# Srl (Sarcalumenin) in Ictidomys tridecemlineatus

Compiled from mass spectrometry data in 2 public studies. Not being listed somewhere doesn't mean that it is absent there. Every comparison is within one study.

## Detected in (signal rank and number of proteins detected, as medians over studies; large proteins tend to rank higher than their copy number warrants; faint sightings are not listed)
  skeletal muscle fibers [no. 40 of 2600 (1 study)]

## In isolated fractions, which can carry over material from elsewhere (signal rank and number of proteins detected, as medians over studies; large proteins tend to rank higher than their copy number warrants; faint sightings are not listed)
  quadriceps muscle, organelle-enriched fraction [no. 6 of 78 (1 study)]
  heart, organelle-enriched fraction [no. 16 of 110 (1 study)]